== Proteome of non-involved ileal mucosa from people with Crohn's disease (1 to 294 of 3539) ==

Endoscopic biopsies were taken from macroscopically non-involved ileum of patients with Crohn's disease, as paired controls for biopsies from ulcer edges. Whole-biopsy lysates were digested and analysed by label-free LC-MS/MS. The tissue includes epithelium, lamina propria, blood and some muscularis mucosae.

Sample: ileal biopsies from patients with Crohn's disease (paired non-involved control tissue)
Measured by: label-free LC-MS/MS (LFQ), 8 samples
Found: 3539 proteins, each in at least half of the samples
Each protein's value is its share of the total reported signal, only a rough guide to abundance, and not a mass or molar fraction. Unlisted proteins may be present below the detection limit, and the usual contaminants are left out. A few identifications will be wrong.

ALB (Albumin) [P02768]: 4.8%; ACTB (Actin, cytoplasmic 1) [P60709]: 3.8%; HBB (Hemoglobin subunit beta) [P68871]: 2.9%; KRT8 (Keratin, type II cytoskeletal 8) [P05787]: 2.5%; HBA1 (Hemoglobin subunit alpha) [P69905]: 2.1%; FABP6 (Gastrotropin) [P51161]: 1.3%; MYH9 (Myosin-9) [P35579]: 1.2%; H4C1 (Histone H4) [P62805]: 1.1%.
COL6A3 (Collagen alpha-3(VI) chain) [P12111]: 1%; KRT19 (Keratin, type I cytoskeletal 19) [P08727]: 1%; FCGBP (IgGFc-binding protein) [Q9Y6R7]: 0.91%; VIM (Vimentin) [P08670]: 0.91%; FABP1 (Fatty acid-binding protein, liver) [P07148]: 0.9%; H2BC13/H2BC14/H2BC15/… (Histone H2B type 1-L) [Q99880]: 0.86%; KRT20 (Keratin, type I cytoskeletal 20) [P35900]: 0.84%; ALDOB (Fructose-bisphosphate aldolase B) [P05062]: 0.81%.
FLNA (Filamin-A) [P21333]: 0.8%; CLCA1 (Calcium-activated chloride channel regulator 1) [A8K7I4]: 0.77%; ANXA2/ANXA2P2 (Annexin A2) [P07355]: 0.7%; MYH11 (Myosin-11) [P35749]: 0.6%; AHNAK (Neuroblast differentiation-associated protein AHNAK) [Q09666]: 0.59%; MUC2 (Mucin-2) [Q02817]: 0.55%; ACTN4 (Alpha-actinin-4) [O43707]: 0.55%; P4HB (Protein disulfide-isomerase) [P07237]: 0.53%.
HSPA5 (Endoplasmic reticulum chaperone BiP) [P11021]: 0.51%; HSP90B1 (Endoplasmin) [P14625]: 0.51%; IGHG1 (Immunoglobulin gamma-1 heavy chain) [P0DOX5]: 0.5%; PPIA (Peptidyl-prolyl cis-trans isomerase A) [P62937]: 0.49%; ATP5F1B (ATP synthase F(1) complex subunit beta, mitochondrial) [P06576]: 0.48%; KRT18 (Keratin, type I cytoskeletal 18) [P05783]: 0.48%; PDIA3 (Protein disulfide-isomerase A3) [P30101]: 0.47%; MYH14 (Myosin-14) [Q7Z406]: 0.47%.
VIL1 (Villin-1) [P09327]: 0.46%; H1-4/H1-3 (Histone H1.4) [P10412]: 0.44%; YWHAZ (14-3-3 protein zeta/delta) [P63104]: 0.43%; LMNA (Prelamin-A/C) [P02545]: 0.43%; CSE1L (Exportin-2) [P55060]: 0.42%; GAPDH (Glyceraldehyde-3-phosphate dehydrogenase) [P04406]: 0.42%; TF (Serotransferrin) [P02787]: 0.4%; APOA1 (Apolipoprotein A-I) [P02647]: 0.4%.
H2AZ2/H2AZ1 (Histone H2A.V) [Q71UI9]: 0.39%; EEF1A1/EEF1A1P5/EEF1A2 (Elongation factor 1-alpha 1) [P68104]: 0.37%; ATP5F1A (ATP synthase F(1) complex subunit alpha, mitochondrial) [P25705]: 0.37%; ENO1 (Alpha-enolase) [P06733]: 0.37%; CFL1 (Cofilin-1) [P23528]: 0.36%; PLEC (Plectin) [Q15149]: 0.35%; TUBA1C (Tubulin alpha-1C chain) [Q9BQE3]: 0.35%; HSP90AB1 (Heat shock protein HSP 90-beta) [P08238]: 0.35%.
HSPA8 (Heat shock cognate 71 kDa protein) [P11142]: 0.34%; COL6A2 (Collagen alpha-2(VI) chain) [P12110]: 0.34%; ACSL5 (Long-chain-fatty-acid--CoA ligase 5) [Q9ULC5]: 0.33%; CALM3/CALM2/CALM1 (Calmodulin-3) [P0DP25]: 0.33%; ATP1A1 (Sodium/potassium-transporting ATPase subunit alpha-1) [P05023]: 0.32%; TPI1 (Triosephosphate isomerase) [P60174]: 0.31%; DEFA5 (Defensin alpha 5) [Q01523]: 0.31%; HSPD1 (60 kDa heat shock protein, mitochondrial) [P10809]: 0.31%.
RPS27A/UBA52/UBB/… (Ubiquitin-ribosomal protein eS31 fusion protein) [P62979]: 0.29%; ANPEP (Aminopeptidase N) [P15144]: 0.29%; SPTAN1 (Spectrin alpha chain, non-erythrocytic 1) [Q13813]: 0.28%; FLNB (Filamin-B) [O75369]: 0.28%; LDHA (L-lactate dehydrogenase A chain) [P00338]: 0.27%; COL6A1 (Collagen alpha-1(VI) chain) [P12109]: 0.27%; PRDX1 (Peroxiredoxin-1) [Q06830]: 0.26%; SERPINA1 (Alpha-1-antitrypsin) [P01009]: 0.26%.
APOA4 (Apolipoprotein A-IV) [P06727]: 0.26%; PKM (Pyruvate kinase PKM) [P14618]: 0.26%; TUBB4B (Tubulin beta-4B chain) [P68371]: 0.26%; MTTP (Microsomal triglyceride transfer protein large subunit) [P55157]: 0.26%; PGK1 (Phosphoglycerate kinase 1) [P00558]: 0.26%; ANXA4 (Annexin A4) [P09525]: 0.26%; ACO2 (Aconitate hydratase, mitochondrial) [Q99798]: 0.26%; SI (Sucrase-isomaltase, intestinal) [P14410]: 0.25%.
CLTC (Clathrin heavy chain 1) [Q00610]: 0.25%; SPTBN1 (Spectrin beta chain, non-erythrocytic 1) [Q01082]: 0.25%; AGR2 (Anterior gradient protein 2 homolog) [O95994]: 0.25%; ALDH1A1 (Aldehyde dehydrogenase 1A1) [P00352]: 0.24%; H3-3A (Histone H3.3) [P84243]: 0.24%; CALR (Calreticulin) [P27797]: 0.24%; CPS1 (Carbamoyl-phosphate synthase [ammonia], mitochondrial) [P31327]: 0.24%; YWHAE (14-3-3 protein epsilon) [P62258]: 0.23%.
HADHA (Trifunctional enzyme subunit alpha, mitochondrial) [P40939]: 0.23%; DES (Desmin) [P17661]: 0.23%; HP (Haptoglobin) [P00738]: 0.23%; CBR1 (Carbonyl reductase [NADPH] 1) [P16152]: 0.23%; HBD (Hemoglobin subunit delta) [P02042]: 0.22%; REG3A (Regenerating islet-derived protein 3-alpha) [Q06141]: 0.22%; TPM1 (Tropomyosin alpha-1 chain) [P09493]: 0.21%; PLS1 (Plastin-1) [Q14651]: 0.21%.
VCL (Vinculin) [P18206]: 0.21%; MYL6 (Myosin light polypeptide 6) [P60660]: 0.21%; IGHA1 (Immunoglobulin heavy constant alpha 1) [P01876]: 0.2%; MYL12A/MYL12B (Myosin regulatory light chain 12A) [P19105]: 0.2%; P0DOX7 (Immunoglobulin kappa light chain): 0.2%; CES2 (Cocaine esterase) [O00748]: 0.2%; EEF2 (Elongation factor 2) [P13639]: 0.19%; HNRNPA2B1 (Heterogeneous nuclear ribonucleoproteins A2/B1) [P22626]: 0.19%.
PCK2 (Phosphoenolpyruvate carboxykinase [GTP], mitochondrial) [Q16822]: 0.19%; YWHAB (14-3-3 protein beta/alpha) [P31946]: 0.19%; OAT (Ornithine aminotransferase, mitochondrial) [P04181]: 0.18%; IQGAP1 (Ras GTPase-activating-like protein IQGAP1) [P46940]: 0.18%; GSTA1 (Glutathione S-transferase A1) [P08263]: 0.18%; CNDP2 (Cytosolic non-specific dipeptidase) [Q96KP4]: 0.18%; TXN (Thioredoxin) [P10599]: 0.18%; ANXA6 (Annexin A6) [P08133]: 0.17%.
LGALS4 (Galectin-4) [P56470]: 0.17%; RBP2 (Retinol-binding protein 2) [P50120]: 0.17%; TLN1 (Talin-1) [Q9Y490]: 0.17%; FBN1 (Fibrillin-1) [P35555]: 0.17%; MDH2 (Malate dehydrogenase, mitochondrial) [P40926]: 0.17%; ALDOA (Fructose-bisphosphate aldolase A) [P04075]: 0.16%; MVP (Major vault protein) [Q14764]: 0.16%; LCP1 (Plastin-2) [P13796]: 0.16%.
PEBP1 (Phosphatidylethanolamine-binding protein 1) [P30086]: 0.16%; HMGB1/HMGB1P1 (High mobility group protein B1) [P09429]: 0.16%; MAOA (Amine oxidase [flavin-containing] A) [P21397]: 0.16%; H1-5 (Histone H1.5) [P16401]: 0.15%; PDIA4 (Protein disulfide-isomerase A4) [P13667]: 0.15%; ANXA5 (Annexin A5) [P08758]: 0.15%; GSN (Gelsolin) [P06396]: 0.15%; UGT2B17/UGT2B15 (UDP-glucuronosyltransferase 2B17) [O75795]: 0.15%.
LGALS3 (Galectin-3) [P17931]: 0.15%; HSPA1B/HSPA1A (Heat shock 70 kDa protein 1B) [P0DMV9]: 0.14%; IDH2 (Isocitrate dehydrogenase [NADP], mitochondrial) [P48735]: 0.14%; DYNC1H1 (Cytoplasmic dynein 1 heavy chain 1) [Q14204]: 0.14%; S100A6 (Protein S100-A6) [P06703]: 0.14%; ENPEP (Glutamyl aminopeptidase) [Q07075]: 0.14%; CDH17 (Cadherin-17) [Q12864]: 0.14%; VCP (Transitional endoplasmic reticulum ATPase) [P55072]: 0.14%.
HSP90AA1 (Heat shock protein HSP 90-alpha) [P07900]: 0.14%; LMNB1 (Lamin-B1) [P20700]: 0.14%; EPX (Eosinophil peroxidase) [P11678]: 0.13%; EZR (Ezrin) [P15311]: 0.13%; HADHB (Trifunctional enzyme subunit beta, mitochondrial) [P55084]: 0.13%; C3 (Complement C3) [P01024]: 0.13%; PFN1 (Profilin-1) [P07737]: 0.13%; PSME1 (Proteasome activator complex subunit 1) [Q06323]: 0.13%.
TAGLN (Transgelin) [Q01995]: 0.13%; FBP1 (Fructose-1,6-bisphosphatase 1) [P09467]: 0.13%; PPIB (Peptidyl-prolyl cis-trans isomerase B) [P23284]: 0.13%; ACAA2 (3-ketoacyl-CoA thiolase, mitochondrial) [P42765]: 0.13%; MSN (Moesin) [P26038]: 0.12%; CAP1 (Adenylyl cyclase-associated protein 1) [Q01518]: 0.12%; PRDX2 (Peroxiredoxin-2) [P32119]: 0.12%; DSP (Desmoplakin) [P15924]: 0.12%.
GPI (Glucose-6-phosphate isomerase) [P06744]: 0.12%; AKR1B10 (Aldo-keto reductase family 1 member B10) [O60218]: 0.12%; NCL (Nucleolin) [P19338]: 0.12%; SERPINB1 (Leukocyte elastase inhibitor) [P30740]: 0.11%; FGG (Fibrinogen gamma chain) [P02679]: 0.11%; GDI2 (Rab GDP dissociation inhibitor beta) [P50395]: 0.11%; IDH1 (Isocitrate dehydrogenase [NADP] cytoplasmic) [O75874]: 0.11%; PDIA6 (Protein disulfide-isomerase A6) [Q15084]: 0.11%.
HSPA9 (Stress-70 protein, mitochondrial) [P38646]: 0.11%; GSTP1 (Glutathione S-transferase P) [P09211]: 0.11%; ALDH2 (Aldehyde dehydrogenase, mitochondrial) [P05091]: 0.11%; ACTN1 (Alpha-actinin-1) [P12814]: 0.11%; GLUD1/GLUD2 (Glutamate dehydrogenase 1, mitochondrial) [P00367]: 0.11%; RRBP1 (Ribosome-binding protein 1) [Q9P2E9]: 0.11%; IGHG2 (Immunoglobulin heavy constant gamma 2) [P01859]: 0.11%; TKFC (Triokinase/FMN cyclase) [Q3LXA3]: 0.11%.
FGB (Fibrinogen beta chain) [P02675]: 0.11%; TAGLN2 (Transgelin-2) [P37802]: 0.1%; TUFM (Elongation factor Tu, mitochondrial) [P49411]: 0.1%; SUCLG2 (Succinate--CoA ligase [GDP-forming] subunit beta, mitochondrial) [Q96I99]: 0.1%; MDH1 (Malate dehydrogenase, cytoplasmic) [P40925]: 0.1%; FGA (Fibrinogen alpha chain) [P02671]: 0.1%; UBA1 (Ubiquitin-like modifier-activating enzyme 1) [P22314]: 0.1%; TKT (Transketolase) [P29401]: 0.1%.
H2BC21/H2BC3/H2BC17/… (Histone H2B type 2-E) [Q16778]: 0.1%; HNRNPA1/HNRNPA1L2 (Heterogeneous nuclear ribonucleoprotein A1) [P09651]: 0.1%; CYB5A (Cytochrome b5) [P00167]: 0.1%; ANXA1 (Annexin A1) [P04083]: 0.099%; SOD1 (Superoxide dismutase [Cu-Zn]) [P00441]: 0.098%; IGLC3/IGLC2/IGLC6/… (Immunoglobulin lambda constant 3) [P0DOY3]: 0.098%; SULT1A4/SULT1A3 (Sulfotransferase 1A4) [P0DMN0]: 0.097%; COX4I1 (Cytochrome c oxidase subunit 4 isoform 1, mitochondrial) [P13073]: 0.097%.
NHERF1 (Na(+)/H(+) exchange regulatory cofactor NHE-RF1) [O14745]: 0.096%; HNRNPK (Heterogeneous nuclear ribonucleoprotein K) [P61978]: 0.096%; CTNNA1 (Catenin alpha-1) [P35221]: 0.096%; VDAC1 (Non-selective voltage-gated ion channel VDAC1) [P21796]: 0.094%; ADH1B (All-trans-retinol dehydrogenase [NAD(+)] ADH1B) [P00325]: 0.094%; ACADVL (Very long-chain specific acyl-CoA dehydrogenase, mitochondrial) [P49748]: 0.092%; S100A9 (Protein S100-A9) [P06702]: 0.092%; CTSD (Cathepsin D) [P07339]: 0.091%.
CSRP1 (Cysteine and glycine-rich protein 1) [P21291]: 0.091%; HNRNPC/HNRNPCL4/HNRNPCL1/… (Heterogeneous nuclear ribonucleoproteins C1/C2) [P07910]: 0.09%; NPM1 (Nucleophosmin) [P06748]: 0.09%; TGFBI (Transforming growth factor-beta-induced protein ig-h3) [Q15582]: 0.089%; HNRNPU (Heterogeneous nuclear ribonucleoprotein U) [Q00839]: 0.089%; WDR1 (WD repeat-containing protein 1) [O75083]: 0.088%; MYO1A (Unconventional myosin-Ia) [Q9UBC5]: 0.087%; CLIC1 (Chloride intracellular channel protein 1) [O00299]: 0.087%.
LGALS1 (Galectin-1) [P09382]: 0.086%; UQCRC1 (Cytochrome b-c1 complex subunit 1, mitochondrial) [P31930]: 0.086%; ATP1B1 (Sodium/potassium-transporting ATPase subunit beta-1) [P05026]: 0.086%; CAT (Catalase) [P04040]: 0.085%; PSME2 (Proteasome activator complex subunit 2) [Q9UL46]: 0.085%; AKR1C3 (Aldo-keto reductase family 1 member C3) [P42330]: 0.085%; RPS3 (Small ribosomal subunit protein uS3) [P23396]: 0.084%; FABP2 (Fatty acid-binding protein, intestinal) [P12104]: 0.084%.
FABP5 (Fatty acid-binding protein 5) [Q01469]: 0.084%; HSPE1 (10 kDa heat shock protein, mitochondrial) [P61604]: 0.084%; MGAM (Maltase-glucoamylase) [O43451]: 0.084%; SLC25A6 (ADP/ATP translocase 3) [P12236]: 0.084%; SELENBP1 (Methanethiol oxidase) [Q13228]: 0.083%; PRDX5 (Peroxiredoxin-5, mitochondrial) [P30044]: 0.082%; NME2/NME2P1 (Nucleoside diphosphate kinase B) [P22392]: 0.082%; HSPG2 (Basement membrane-specific heparan sulfate proteoglycan core protein) [P98160]: 0.082%.
PGAM1 (Phosphoglycerate mutase 1) [P18669]: 0.081%; PCBP1 (Poly(rC)-binding protein 1) [Q15365]: 0.08%; TXNDC5 (Thioredoxin domain-containing protein 5) [Q8NBS9]: 0.08%; EMILIN1 (EMILIN-1) [Q9Y6C2]: 0.08%; PDLIM1 (PDZ and LIM domain protein 1) [O00151]: 0.08%; A2M (Alpha-2-macroglobulin) [P01023]: 0.08%; XRCC6 (X-ray repair cross-complementing protein 6) [P12956]: 0.08%; RNASE2 (Non-secretory ribonuclease) [P10153]: 0.08%.
ECHS1 (Enoyl-CoA hydratase, mitochondrial) [P30084]: 0.079%; ACTR3 (Actin-related protein 3) [P61158]: 0.078%; UQCRC2 (Cytochrome b-c1 complex subunit 2, mitochondrial) [P22695]: 0.078%; LMNB2 (Lamin-B2) [Q03252]: 0.076%; MT-CO2 (Cytochrome c oxidase subunit 2) [P00403]: 0.076%; GANAB (Neutral alpha-glucosidase AB) [Q14697]: 0.076%; RAB1B/RAB1C (Ras-related protein Rab-1B) [Q9H0U4]: 0.075%; CKMT1A (Creatine kinase U-type, mitochondrial) [P12532]: 0.075%.
SERPINB6 (Serpin B6) [P35237]: 0.075%; TGM2 (Protein-glutamine gamma-glutamyltransferase 2) [P21980]: 0.075%; RNPEP (Aminopeptidase B) [Q9H4A4]: 0.075%; CANX (Calnexin) [P27824]: 0.074%; CAPZB (F-actin-capping protein subunit beta) [P47756]: 0.073%; CA1 (Carbonic anhydrase 1) [P00915]: 0.072%; RPS8 (Small ribosomal subunit protein eS8) [P62241]: 0.072%; RPN1 (Dolichyl-diphosphooligosaccharide--protein glycosyltransferase subunit 1) [P04843]: 0.071%.
AKR1A1 (Aldo-keto reductase family 1 member A1) [P14550]: 0.071%; SDHA (Succinate dehydrogenase [ubiquinone] flavoprotein subunit, mitochondrial) [P31040]: 0.068%; RPLP2 (Large ribosomal subunit protein P2) [P05387]: 0.068%; HPX (Hemopexin) [P02790]: 0.068%; CHGA (Chromogranin-A) [P10645]: 0.068%; HNRNPR (Heterogeneous nuclear ribonucleoprotein R) [O43390]: 0.068%; SFPQ (Splicing factor, proline- and glutamine-rich) [P23246]: 0.067%; S100A8 (Protein S100-A8) [P05109]: 0.067%.
HYOU1 (Hypoxia up-regulated protein 1) [Q9Y4L1]: 0.067%; IGHM (Immunoglobulin heavy constant mu) [P01871]: 0.067%; ARHGDIA (Rho GDP-dissociation inhibitor 1) [P52565]: 0.066%; RPL7A (Large ribosomal subunit protein eL8) [P62424]: 0.066%; EPCAM (Epithelial cell adhesion molecule) [P16422]: 0.065%; ETFB (Electron transfer flavoprotein subunit beta) [P38117]: 0.064%; RPS3A (Small ribosomal subunit protein eS1) [P61247]: 0.064%; DDX17 (Probable ATP-dependent RNA helicase DDX17) [Q92841]: 0.064%.
PRKCSH (Glucosidase 2 subunit beta) [P14314]: 0.063%; CTSB (Cathepsin B) [P07858]: 0.063%; HADH (Hydroxyacyl-coenzyme A dehydrogenase, mitochondrial) [Q16836]: 0.063%; FH (Fumarate hydratase, mitochondrial) [P07954]: 0.063%; TST (Thiosulfate sulfurtransferase) [Q16762]: 0.063%; PLIN3 (Perilipin-3) [O60664]: 0.063%; CTNND1 (Catenin delta-1) [O60716]: 0.062%; YWHAQ (14-3-3 protein theta) [P27348]: 0.061%.
DPYSL2 (Dihydropyrimidinase-related protein 2) [Q16555]: 0.061%; FN1 (Fibronectin) [P02751]: 0.061%; EIF5A/EIF5AL1 (Eukaryotic translation initiation factor 5A-1) [P63241]: 0.061%; PRKDC (DNA-dependent protein kinase catalytic subunit) [P78527]: 0.061%; DEFA6 (Defensin-6) [Q01524]: 0.061%; COX5B (Cytochrome c oxidase subunit 5B, mitochondrial) [P10606]: 0.06%; PRDX3 (Thioredoxin-dependent peroxide reductase, mitochondrial) [P30048]: 0.06%; HNRNPA3 (Heterogeneous nuclear ribonucleoprotein A3) [P51991]: 0.059%.
APOB (Apolipoprotein B-100) [P04114]: 0.059%; TNC (Tenascin) [P24821]: 0.058%; CALD1 (Caldesmon) [Q05682]: 0.058%; ATP2A2 (Sarcoplasmic/endoplasmic reticulum calcium ATPase 2) [P16615]: 0.058%; PDCD6IP (Programmed cell death 6-interacting protein) [Q8WUM4]: 0.058%; DBI (Acyl-CoA-binding protein) [P07108]: 0.058%; GSTO1 (Glutathione S-transferase omega-1) [P78417]: 0.057%; GFPT1 (Glutamine--fructose-6-phosphate aminotransferase [isomerizing] 1) [Q06210]: 0.057%.
HSD17B4 (Peroxisomal multifunctional enzyme type 2) [P51659]: 0.057%; GPD1 (Glycerol-3-phosphate dehydrogenase [NAD(+)], cytoplasmic) [P21695]: 0.057%; CCT8 (T-complex protein 1 subunit theta) [P50990]: 0.057%; LIMA1 (LIM domain and actin-binding protein 1) [Q9UHB6]: 0.057%; ATP5PB (ATP synthase peripheral stalk subunit b, mitochondrial) [P24539]: 0.057%; RPL4 (Large ribosomal subunit protein uL4) [P36578]: 0.056%; IQGAP2 (Ras GTPase-activating-like protein IQGAP2) [Q13576]: 0.056%; ARF1/ARF3 (ADP-ribosylation factor 1) [P84077]: 0.056%.
JUP (Junction plakoglobin) [P14923]: 0.056%; H2AC20/H2AC18/H2AC14/… (Histone H2A type 2-C) [Q16777]: 0.056%; RPL7 (Large ribosomal subunit protein uL30) [P18124]: 0.056%; LAP3 (Cytosol aminopeptidase) [P28838]: 0.055%; PGD (6-phosphogluconate dehydrogenase, decarboxylating) [P52209]: 0.055%; COL1A1 (Collagen alpha-1(I) chain) [P02452]: 0.055%; PHB2 (Prohibitin-2) [Q99623]: 0.055%; TPM3 (Tropomyosin alpha-3 chain) [P06753]: 0.055%.
XRCC5 (X-ray repair cross-complementing protein 5) [P13010]: 0.055%; PEPD (Xaa-Pro dipeptidase) [P12955]: 0.054%; PIGR (Polymeric immunoglobulin receptor) [P01833]: 0.054%; STK4 (Serine/threonine-protein kinase 4) [Q13043]: 0.054%; SET (Protein SET) [Q01105]: 0.054%; DHX9 (ATP-dependent RNA helicase A) [Q08211]: 0.054%.

Ileal absorptive markers rank high, notably gastrotropin (FABP6), the bile acid-binding protein of ileal enterocytes, along with FABP1, aldolase B and villin. Goblet-cell mucus proteins (MUC2, CLCA1, FCGBP) and smooth muscle myosin-11 are also prominent. Albumin and haemoglobin chains near the top come from blood and interstitial fluid held in the biopsy.